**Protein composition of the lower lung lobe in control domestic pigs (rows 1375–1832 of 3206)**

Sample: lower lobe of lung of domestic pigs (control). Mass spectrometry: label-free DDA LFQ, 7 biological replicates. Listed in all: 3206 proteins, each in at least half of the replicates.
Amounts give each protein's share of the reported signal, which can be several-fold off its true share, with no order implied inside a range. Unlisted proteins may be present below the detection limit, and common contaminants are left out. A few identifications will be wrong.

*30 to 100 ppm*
• ABCE1, ATP-binding cassette sub-family E member 1 isoform X2
• ACAA1, 3-ketoacyl-CoA thiolase, peroxisomal isoform X1
• ACADSB, short/branched chain specific acyl-CoA dehydrogenase, mitochondrial
• ACIN1, apoptotic chromatin condensation inducer in the nucleus isoform X5
• ACTL6A, actin-like protein 6A isoform X1
• ADGRE1, adhesion G protein-coupled receptor E1 isoform X1
• AGFG1, arf-GAP domain and FG repeat-containing protein 1 isoform X12
• AHSA1, activator of 90 kDa heat shock protein ATPase homolog 1
• AIFM1, apoptosis-inducing factor 1, mitochondrial isoform X1
• ALAD, delta-aminolevulinic acid dehydratase
• ALDH16A1, aldehyde dehydrogenase family 16 member A1 isoform X10
• ALOX15, Polyunsaturated fatty acid lipoxygenase ALOX15
• ANPEP, Aminopeptidase N
• AP1M1, AP-1 complex subunit mu-1 isoform X1
• AP2S1, AP-2 complex subunit sigma isoform X1
• AP3D1, AP-3 complex subunit delta-1 isoform X2
• AP3M1, AP-3 complex subunit mu-1 isoform X1
• APIP, methylthioribulose-1-phosphate dehydratase
• APPL2, DCC-interacting protein 13-beta
• ARAP1, arf-GAP with Rho-GAP domain, ANK repeat and PH domain-containing protein 1
• ARFIP1, arfaptin-1 isoform X2
• ARHGAP17, rho GTPase-activating protein 17 isoform X4
• ARHGAP25, rho GTPase-activating protein 25 isoform X6
• ARL1, ADP-ribosylation factor-like protein 1 isoform X1
• ASPH, aspartyl/asparaginyl beta-hydroxylase isoform X1
• ASPSCR1, tether containing UBX domain for GLUT4 isoform X2
• ATP5ME, ATP synthase F(0) complex subunit e, mitochondrial
• ATP5MF, ATP synthase F(0) complex subunit f, mitochondrial
• ATP6V0D1, V-type proton ATPase subunit d 1
• ATP6V1E1, V-type proton ATPase subunit E 1
• BCLAF1, bcl-2-associated transcription factor 1 isoform X2
• BDH1, D-beta-hydroxybutyrate dehydrogenase, mitochondrial
• BIN1, myc box-dependent-interacting protein 1 isoform X34
• BOLA2B, bolA-like protein 2
• BPNT1, 3(2),5-bisphosphate nucleotidase 1 isoform X4
• BRK1, protein BRICK1
• BTF3, transcription factor BTF3
• C1QB, complement C1q subcomponent subunit B precursor
• C1QBP, complement component 1 Q subcomponent-binding protein, mitochondrial
• C9, complement component C9 precursor
• CAB39, calcium-binding protein 39
• CACNA2D1, voltage-dependent calcium channel subunit alpha-2/delta-1 isoform X9
• CAD, CAD protein
• CAMK2G, calcium/calmodulin-dependent protein kinase type II subunit gamma isoform X1
• CASP3, Caspase-3
• CASP7, caspase-7 isoform X3
• CBX1, chromobox protein homolog 1 isoform X2
• CBX5, chromobox protein homolog 5
• CCAR1, cell division cycle and apoptosis regulator protein 1 isoform X4
• CD14, monocyte differentiation antigen CD14 precursor
• CD177, CD177 antigen
• CD2AP, CD2-associated protein
• CD59, CD59 glycoprotein
• CD68, macrosialin precursor
• CDH1, cadherin-1 precursor
• CDK5RAP3, CDK5 regulatory subunit-associated protein 3
• CDV3, protein CDV3 homolog
• CEMIP2, transmembrane protein 2 isoform X1
• CGN, cingulin
• CHMP4B, charged multivesicular body protein 4b
• CISD1, CDGSH iron-sulfur domain-containing protein 1
• CMBL, carboxymethylenebutenolidase homolog
• CMPK2, UMP-CMP kinase 2, mitochondrial
• CNPY2, protein canopy homolog 2 isoform X1
• COBLL1, cordon-bleu protein-like 1 isoform X11
• COLGALT1, procollagen galactosyltransferase 1
• COMMD9, COMM domain-containing protein 9
• COPG2, coatomer subunit gamma-2
• COPS2, COP9 signalosome complex subunit 2
• COPS3, COP9 signalosome complex subunit 3
• COPS5, COP9 signalosome complex subunit 5
• COPS6, COP9 signalosome complex subunit 6
• COX6A1, cytochrome c oxidase subunit VIa polypeptide 1
• COX7A2, cytochrome c oxidase subunit 7A2, mitochondrial
• CPI17, Protein phosphatase 1 regulatory subunit 14A
• CPM, carboxypeptidase M
• CRP, C-reactive protein
• CRYL1, lambda-crystallin homolog isoform X2
• CRYM, ketimine reductase mu-crystallin isoform X1
• CSNK2A1, casein kinase II subunit alpha
• CSNK2B, Casein kinase II subunit beta
• CSPG4, chondroitin sulfate proteoglycan 4
• CTSA, lysosomal protective protein precursor
• CTSH, Pro-cathepsin H
• CYB5R1, cytochrome b5 reductase 1 isoform X1
• CYBB, NADPH oxidase 2
• CYFIP2, cytoplasmic FMR1-interacting protein 2 isoform X2
• DDAH1, N(G),N(G)-dimethylarginine dimethylaminohydrolase 1 isoform X1
• DDX5, probable ATP-dependent RNA helicase DDX5 isoform X2
• DHRS4, Dehydrogenase/reductase SDR family member 4
• DHRS7, dehydrogenase/reductase SDR family member 7
• DLG1, disks large homolog 1 isoform X13
• DNAJA1, dnaJ homolog subfamily A member 1 isoform X1
• DOCK1, dedicator of cytokinesis protein 1
• DOCK2, dedicator of cytokinesis protein 2 isoform X3
• DOCK9, dedicator of cytokinesis protein 9 isoform X24
• DPY30, protein dpy-30 homolog isoform X1
• DSP, desmoplakin isoform X1
• DYNLRB1, dynein light chain roadblock-type 1
• ECHDC1, ethylmalonyl-CoA decarboxylase isoform X1
• ECPAS, proteasome-associated protein ECM29 homolog isoform X2
• EIF2S2, eukaryotic translation initiation factor 2 subunit 2
• EIF3G, eukaryotic translation initiation factor 3 subunit G
• EIF3H, eukaryotic translation initiation factor 3 subunit H isoform X1
• EIF3J, eukaryotic translation initiation factor 3 subunit J
• EIF3M, eukaryotic translation initiation factor 3 subunit M
• EIF4E, eukaryotic translation initiation factor 4E isoform X2
• EIF4G3, eukaryotic translation initiation factor 4 gamma 3 isoform X1
• EIF5, eukaryotic translation initiation factor 5
• ELANE, neutrophil elastase
• ELOC, elongin-C
• ENPP1, ectonucleotide pyrophosphatase/phosphodiesterase family member 1 isoform X1
• EPHX2, Bifunctional epoxide hydrolase 2
• EPN1, epsin-1 isoform X3
• EPS15L1, epidermal growth factor receptor substrate 15-like 1 isoform X13
• EPS8L2, epidermal growth factor receptor kinase substrate 8-like protein 2 isoform X3
• ERAP2, endoplasmic reticulum aminopeptidase 2 isoform X1
• ERGIC1, endoplasmic reticulum-Golgi intermediate compartment protein 1 isoform X2
• ETF1, eukaryotic peptide chain release factor subunit 1 isoform X2
• ETFDH, electron transfer flavoprotein-ubiquinone oxidoreductase, mitochondrial isoform X1
• EVL, ena/VASP-like protein isoform X3
• EXOC7, exocyst complex component 7 isoform X4
• F9, coagulation factor IX
• FADD, FAS-associated death domain protein
• FAM98B, protein FAM98B
• FARP1, FERM, RhoGEF and pleckstrin domain-containing protein 1 isoform X1
• FBL, rRNA 2-O-methyltransferase fibrillarin
• FBLIM1, filamin-binding LIM protein 1
• FBLN2, fibulin-2 isoform X2
• FBP1, Fructose-1,6-bisphosphatase 1
• FCN1, Ficolin-1
• FECH, ferrochelatase, mitochondrial
• FGR, tyrosine-protein kinase Fgr isoform X3
• FKBP11, peptidyl-prolyl cis-trans isomerase FKBP11
• FMNL1, formin-like protein 1 isoform X8
• FNBP1, formin-binding protein 1
• FNTA, protein farnesyltransferase/geranylgeranyltransferase type-1 subunit alpha
• FOLR3, folate receptor 1 isoform X3
• FTH1, ferritin heavy chain isoform X1
• FXR1, fragile X mental retardation syndrome-related protein 1 isoform X4
• GBA1, Lysosomal acid glucosylceramidase
• GET3
• GFUS, GDP-L-fucose synthase isoform X1
• GLS, glutaminase kidney isoform, mitochondrial isoform X2
• GMPR2, GMP reductase 2 isoform X1
• GNA13, guanine nucleotide-binding protein subunit alpha-13
• GNAI3, guanine nucleotide-binding protein G(k) subunit alpha isoform X1
• GORASP2, Golgi reassembly-stacking protein 2
• GPRC5A, retinoic acid-induced protein 3 isoform X2
• GPS1, COP9 signalosome complex subunit 1 isoform X1
• GRHPR, glyoxylate reductase/hydroxypyruvate reductase
• GRN, granulins precursor
• GSDMD, gasdermin-D
• GSS, glutathione synthetase
• GUCY1B1, guanylate cyclase soluble subunit beta-1 isoform X1
• GUSB, Beta-glucuronidase
• H1-5, histone H1.5
• HACD3, very-long-chain (3R)-3-hydroxyacyl-CoA dehydratase 3
• HAGH, hydroxyacylglutathione hydrolase, mitochondrial isoform X8
• HBS1L, HBS1-like protein isoform X2
• HIBCH, 3-hydroxyisobutyryl-CoA hydrolase, mitochondrial isoform X1
• HMCN1, hemicentin-1 isoform X1
• HNMT, histamine N-methyltransferase
• HSBP1, heat shock factor-binding protein 1
• HYI, putative hydroxypyruvate isomerase isoform X1
• IDH3B, isocitrate dehydrogenase subunit beta, mitochondrial
• IFIT1, interferon-induced protein with tetratricopeptide repeats 1
• IL6ST, interleukin-6 receptor subunit beta isoform X1
• IMPDH2, inosine-5-monophosphate dehydrogenase 2 isoform X2
• INF2, inverted formin-2
• IQGAP2, ras GTPase-activating-like protein IQGAP2
• ITGB6, Integrin beta-6
• ITIH3, inter-alpha-trypsin inhibitor heavy chain H3 precursor
• JCAD, junctional protein associated with coronary artery disease isoform X2
• JPT2, hematological and neurological expressed 1-like protein
• KPNA3, importin subunit alpha-4
• LAMP1, lysosome-associated membrane glycoprotein 1 precursor
• LAMP2, lysosome-associated membrane glycoprotein 2 isoform 1 precursor
• LAMTOR1, ragulator complex protein LAMTOR1
• LETM1, LETM1 and EF-hand domain-containing protein 1, mitochondrial isoform X2
• LGALS9, galectin-9 isoform 4
• LIN7C, protein lin-7 homolog C
• LLGL2, lethal(2) giant larvae protein homolog 2
• LOC100038328, immunoglobulin heavy variable 3-23
• LOC100153598, store-operated calcium entry regulator STIMATE isoform X2
• LOC100155195, guanylate-binding protein 7
• LOC100156073, myeloid cell nuclear differentiation antigen-like protein
• LOC100158011, pancreatic trypsin inhibitor-like isoform 2 precursor
• LOC100513601, patr class I histocompatibility antigen, A-126 alpha chain-like precursor
• LOC100522011, apoptosis-associated speck-like protein containing a CARD
• LOC100525572, SLAM family member 9 isoform X4
• LOC100626015, nodal modulator 1
• LOC100736951, 15 kDa protein B-like
• LOC100739080, mast cell protease 3
• LRG1, leucine-rich alpha-2-glycoprotein
• LRPAP1, alpha-2-macroglobulin receptor-associated protein precursor
• LRPPRC, leucine-rich PPR motif-containing protein, mitochondrial
• LRRC57, leucine-rich repeat-containing protein 57
• LRRC59, leucine-rich repeat-containing protein 59
• LSM2, U6 snRNA-associated Sm-like protein LSm2
• LSM3, U6 snRNA-associated Sm-like protein LSm3 isoform X1
• LSM6, U6 snRNA-associated Sm-like protein LSm6 isoform X2
• LSM8, LSM8 homolog, U6 small nuclear RNA associated
• LZIC, protein LZIC
• M6PR, cation-dependent mannose-6-phosphate receptor
• MAGOHB, protein mago nashi homolog 2 isoform X1
• MAP4K4, mitogen-activated protein kinase kinase kinase kinase 4 isoform X1
• MAPK14, mitogen-activated protein kinase 14 isoform X1
• MESD, LDLR chaperone MESD
• METAP2, methionine aminopeptidase 2 isoform X2
• MFAP2, microfibrillar-associated protein 2 isoform X2
• MGAM, maltase-glucoamylase, intestinal
• MGLL, monoglyceride lipase isoform X2
• MGST1, Microsomal glutathione S-transferase 1
• MMRN2, multimerin-2
• MRI1, methylthioribose-1-phosphate isomerase
• MTCH1, mitochondrial carrier homolog 1 isoform 2
• MTCH2, mitochondrial carrier homolog 2
• MX2, interferon-induced GTP-binding protein Mx2
• MYBBP1A, myb-binding protein 1A isoform X2
• MYDGF, myeloid-derived growth factor
• MYO1F, unconventional myosin-If
• MYZAP, myocardial zonula adherens protein isoform X1
• NAAA, N-acylethanolamine-hydrolyzing acid amidase
• NASP, nuclear autoantigenic sperm protein isoform X1
• NAXE, NAD(P)H-hydrate epimerase
• NDUFA10, NADH dehydrogenase 1 alpha subcomplex subunit 10, mitochondrial
• NDUFA9, NADH dehydrogenase 1 alpha subcomplex subunit 9, mitochondrial
• NDUFAB1, acyl carrier protein, mitochondrial isoform X1
• NDUFV3, NADH dehydrogenase flavoprotein 3, mitochondrial isoform X1
• NEBL, nebulette isoform X11
• NECAP2, adaptin ear-binding coat-associated protein 2 isoform X1
• NFKB1, nuclear factor NF-kappa-B p105 subunit
• NOP56, nucleolar protein 56
• NPLOC4, nuclear protein localization protein 4 homolog
• NPTN, neuroplastin isoform X1
• NSUN2, tRNA (cytosine(34)-C(5))-methyltransferase isoform X2
• NT5C2, cytosolic purine 5-nucleotidase
• NUP93, nuclear pore complex protein Nup93
• OAS2, 2-5-oligoadenylate synthase 2
• OXSR1, Serine/threonine-protein kinase OSR1
• PAICS, multifunctional protein ADE2
• PAPSS1, bifunctional 3-phosphoadenosine 5-phosphosulfate synthase 1 isoform X1
• PCK2, phosphoenolpyruvate carboxykinase , mitochondrial
• PCNP, PEST proteolytic signal-containing nuclear protein
• PCOLCE, procollagen C-endopeptidase enhancer 1
• PDAP1, 28 kDa heat- and acid-stable phosphoprotein
• PDCD4, programmed cell death protein 4
• PFDN2, prefoldin subunit 2
• PFDN5, prefoldin subunit 5
• PFN2, profilin-2 isoform X2
• PGRMC2, membrane-associated progesterone receptor component 2
• PIP4K2A, Phosphatidylinositol 5-phosphate 4-kinase type-2 alpha
• PITPNA, phosphatidylinositol transfer protein alpha isoform isoform X1
• PLBD1, phospholipase B-like 1 precursor
• PLCB3, 1-phosphatidylinositol 4,5-bisphosphate phosphodiesterase beta-3
• PLEKHO2, pleckstrin homology domain-containing family O member 2
• PLGRKT, plasminogen receptor (KT)
• PMM2, phosphomannomutase 2 isoform X1
• POLR2B, DNA-directed RNA polymerase II subunit RPB2
• PPFIA1, liprin-alpha-1 isoform X9
• PPIL1, peptidyl-prolyl cis-trans isomerase-like 1
• PPP2R5D, serine/threonine-protein phosphatase 2A 56 kDa regulatory subunit delta isoform
• PPP3R1, calcineurin subunit B type 1
• PRKACA, cAMP-dependent protein kinase catalytic subunit alpha isoform X2
• PROS1, vitamin K-dependent protein S
• PRPSAP2, phosphoribosyl pyrophosphate synthase-associated protein 2 isoform X2
• PSMB10, proteasome subunit beta type-10
• PSMB5, proteasome subunit beta type-5
• PSMB6, proteasome subunit beta type-6
• PSMB7, Proteasome subunit beta type-7
• PSMB9, proteasome subunit beta type-9
• PSMD8, 26S proteasome non-ATPase regulatory subunit 8
• PTBP3, polypyrimidine tract-binding protein 3 isoform X4
• PTGIS, prostacyclin synthase isoform X1
• PTGR1, Prostaglandin reductase 1
• PTPN11, tyrosine-protein phosphatase non-receptor type 11 isoform X2
• PXDN, peroxidasin homolog isoform X1
• PYCR3, pyrroline-5-carboxylate reductase 3
• PYGB, glycogen phosphorylase, brain form
• PYGM, glycogen phosphorylase, muscle form
• QSOX1, sulfhydryl oxidase 1
• RAB12, ras-related protein Rab-12
• RAB1A, Ras-related protein Rab-1A
• RAB5A, Ras-related protein Rab-5A
• RAB5B, ras-related protein Rab-5B
• RAC2, ras-related C3 botulinum toxin substrate 2 isoform X2
• RAD23A, UV excision repair protein RAD23 homolog A isoform X2
• RAI14, ankycorbin
• RALY, RNA-binding protein Raly isoform X1
• RAP1A, ras-related protein Rap-1A isoform X1
• RBM25, RNA-binding protein 25 isoform X1
• RBM3, RNA-binding protein 3 isoform X2
• RCC1, regulator of chromosome condensation isoform X4
• RCSD1, capZ-interacting protein isoform X1
• RIDA, ribonuclease UK114
• RPA1, replication protein A 70 kDa DNA-binding subunit
• RPIA, Ribose-5-phosphate isomerase
• RPL15, 60S ribosomal protein L15 isoform X1
• RPL17, 60S ribosomal protein L17 isoform X1
• RPL18A, 60S ribosomal protein L18a isoform X2
• RPL28, 60S ribosomal protein L28 isoform X1
• RPL31, Large ribosomal subunit protein eL31
• RPL7, 60S ribosomal protein L7
• RPRD1B, regulation of nuclear pre-mRNA domain-containing protein 1B isoform X2
• RPS13, 40S ribosomal protein S13
• RPS15, Small ribosomal subunit protein uS19
• RPS6, 40S ribosomal protein S6 isoform X1
• RRM1, ribonucleoside-diphosphate reductase large subunit
• RTCA, RNA 3-terminal phosphate cyclase
• S100A1, protein S100-A1 isoform X2
• S100A16, protein S100-A16 isoform X1
• SACM1L, phosphatidylinositide phosphatase SAC1 isoform X1
• SAMHD1, deoxynucleoside triphosphate triphosphohydrolase SAMHD1
• SCFD1, sec1 family domain-containing protein 1 isoform X4
• SCIN, adseverin
• SDCBP, syntenin-1 isoform X4
• SEC23IP, SEC23-interacting protein
• SEC61A1, protein transport protein Sec61 subunit alpha isoform X1
• SEPHS1, selenide, water dikinase 1
• SF3A3, splicing factor 3A subunit 3
• SFTPC, pulmonary surfactant-associated protein C
• SFTPD, Pulmonary surfactant-associated protein D
• SGTA, small glutamine-rich tetratricopeptide repeat-containing protein alpha isoform X1
• SH3BP1, SH3 domain-binding protein 1
• SHMT2, serine hydroxymethyltransferase, mitochondrial
• SIRT2, NAD-dependent protein deacetylase sirtuin-2 isoform X1
• SKIC8, WD repeat-containing protein 61 isoform X1
• SLC25A12, calcium-binding mitochondrial carrier protein Aralar1 isoform X4
• SLC25A13, calcium-binding mitochondrial carrier protein Aralar2 isoform X5
• SLC25A4, ADP/ATP translocase 1
• SLK, STE20-like serine/threonine-protein kinase isoform X2
• SLMAP, sarcolemmal membrane-associated protein isoform X1
• SNCG, gamma-synuclein isoform X1
• SNRPA1, U2 small nuclear ribonucleoprotein A
• SNRPD1, small nuclear ribonucleoprotein Sm D1 isoform X2
• SNRPE, Small nuclear ribonucleoprotein E
• SNRPF, small nuclear ribonucleoprotein F
• SNX18, sorting nexin-18 isoform X1
• SORD, sorbitol dehydrogenase
• SPAG9, C-Jun-amino-terminal kinase-interacting protein 4 isoform X12
• SPCS3, signal peptidase complex subunit 3
• SPP2, Secreted phosphoprotein 24
• SPTB, spectrin beta chain, erythrocytic
• SRP68, signal recognition particle subunit SRP68
• SRRM2, serine/arginine repetitive matrix protein 2 isoform X3
• SRSF10, serine/arginine-rich splicing factor 10 isoform X5
• SRSF6, serine/arginine-rich splicing factor 6
• SSB, lupus La protein
• SSR4, translocon-associated protein subunit delta isoform X2
• SSRP1, FACT complex subunit SSRP1 isoform X2
• STAT5B, Signal transducer and activator of transcription 5B
• STK10, serine/threonine-protein kinase 10
• STMN1, Stathmin
• STX7, syntaxin-7
• STXBP2, syntaxin-binding protein 2 isoform X1
• SUCLA2, succinate--CoA ligase subunit beta, mitochondrial isoform X2
• SUPT5H, transcription elongation factor SPT5
• SURF4, surfeit locus protein 4
• SVIL, supervillin isoform X27
• SYAP1, synapse-associated protein 1 isoform 1
• SYNPO, synaptopodin
• SYPL1, synaptophysin-like protein 1
• TACSTD1, Epithelial cell adhesion molecule
• TBCA, tubulin-specific chaperone A
• THBD, thrombomodulin precursor
• TNXB, tenascin-X precursor
• TOM1, target of Myb protein 1 isoform X1
• TOMM70, mitochondrial import receptor subunit TOM70
• TRIOBP, TRIO and F-actin-binding protein isoform X1
• TSN, translin isoform X1
• TSTD1, thiosulfate sulfurtransferase/rhodanese-like domain-containing protein 1 isoform X2
• TUBB1, tubulin beta-1 chain
• TXNDC17, thioredoxin domain-containing protein 17
• UACA, uveal autoantigen with coiled-coil domains and ankyrin repeats isoform X6
• UBAP2L, ubiquitin-associated protein 2-like isoform X1
• UBE2D2, Ubiquitin-conjugating enzyme E2 D2
• UBE2K, ubiquitin-conjugating enzyme E2 K
• UBXN1, UBX domain-containing protein 1
• UCHL3, Ubiquitin carboxyl-terminal hydrolase isozyme L3
• UFL1, E3 UFM1-protein ligase 1
• UROD, uroporphyrinogen decarboxylase
• VAMP8, vesicle-associated membrane protein 8
• VBP1, prefoldin subunit 3
• VPS25, vacuolar protein-sorting-associated protein 25
• VPS26B, vacuolar protein sorting-associated protein 26B
• VTA1, vacuolar protein sorting-associated protein VTA1 homolog isoform X1
• VWA1, von Willebrand factor A domain-containing protein 1 isoform X2
• WDR82, WD repeat-containing protein 82
• XPNPEP2, Xaa-Pro aminopeptidase 2
• XPO7, exportin-7 isoform X3
• YKT6, synaptobrevin homolog YKT6

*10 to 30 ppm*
• ABHD10, mycophenolic acid acyl-glucuronide esterase, mitochondrial isoform X1
• AFM, afamin isoform X1
• AIMP2, aminoacyl tRNA synthase complex-interacting multifunctional protein 2 isoform 1
• AIP, AH receptor-interacting protein isoform X1
• ALYREF, THO complex subunit 4 isoform X2
• ANK3, ankyrin-3
• ARPIN, arpin
• ATP1B1, Sodium/potassium-transporting ATPase subunit beta-1
• C1QC, complement C1q subcomponent subunit C isoform X1
• CAPN8, calpain-8 isoform X2
• CHCHD2, coiled-coil-helix-coiled-coil-helix domain-containing protein 2
• CIRBP, cold-inducible RNA-binding protein isoform X2
• CUL3, cullin-3 isoform X1
• CYP4B1, cytochrome P450 4B1
• CYP7B1, 25-hydroxycholesterol 7-alpha-hydroxylase-like isoform X1
• DIABLO, diablo homolog, mitochondrial
• EIF1AY, eukaryotic translation initiation factor 1A, Y-linked
• ELMO2, engulfment and cell motility protein 2 isoform X1
• ENSA, alpha-endosulfine
• FKBP15, FK506-binding protein 15
• FKBP5, peptidyl-prolyl cis-trans isomerase FKBP5 isoform X1
• GNA11, Guanine nucleotide-binding protein subunit alpha-11
• GNG10, guanine nucleotide-binding protein G(I)/G(S)/G(O) subunit gamma-10 isoform X2
• GNS, N-acetylglucosamine-6-sulfatase
• GYS1, glycogen synthase, muscle
• IARS2, isoleucine--tRNA ligase, mitochondrial
• IGBP1, immunoglobulin-binding protein 1
• ITGA4, integrin alpha-4 isoform X2
• LANCL2, lanC-like protein 2 isoform X3
• LCP2, lymphocyte cytosolic protein 2 isoform X2
• LIMS2, LIM and senescent cell antigen-like-containing domain protein 2 isoform X3
• LOC110259265, 182 kDa tankyrase-1-binding protein-like
• LSM7, U6 snRNA-associated Sm-like protein LSm7
• MECP2, methyl-CpG-binding protein 2
• MMP9, matrix metalloproteinase-9 precursor
• MOB1A, MOB kinase activator 1A
• MOBKL3, mps one binder kinase activator-like 3
• MYADM, myeloid-associated differentiation marker
• NCBP1, nuclear cap-binding protein subunit 1
• NDUFS3, NADH dehydrogenase iron-sulfur protein 3, mitochondrial
• PCDH1, protocadherin-1 isoform X1
• PDIA5, protein disulfide-isomerase A5
• PI4KA, phosphatidylinositol 4-kinase alpha isoform X2
• PLPBP, proline synthase co-transcribed bacterial homolog protein isoform X1
• PPP6C, serine/threonine-protein phosphatase 6 catalytic subunit
• PUS7, pseudouridylate synthase 7 homolog isoform X2
• RNASET2, ribonuclease T2
• RPA2, replication protein A 32 kDa subunit
• RPE, ribulose-phosphate 3-epimerase isoform X3
• S100A14, protein S100-A14
• SART3, squamous cell carcinoma antigen recognized by T-cells 3 isoform X2
• SEC23B, protein transport protein Sec23B isoform X1
• SEC61B, protein transport protein Sec61 subunit beta
• SNTB2, beta-2-syntrophin
• SRP9, signal recognition particle 9 kDa protein
• SSH3, protein phosphatase Slingshot homolog 3 isoform X2
• STRN, striatin isoform X2
• STX12, syntaxin-12
• TBCB, tubulin-folding cofactor B
• TCERG1, transcription elongation regulator 1
• TOLLIP, toll-interacting protein
• TOR1AIP1, torsin-1A-interacting protein 1
• UBE2M, NEDD8-conjugating enzyme Ubc12
• UFD1, ubiquitin fusion degradation protein 1 homolog isoform X1
• USP15, ubiquitin carboxyl-terminal hydrolase 15 isoform X2
• ZNF207, BUB3-interacting and GLEBS motif-containing protein ZNF207 isoform X7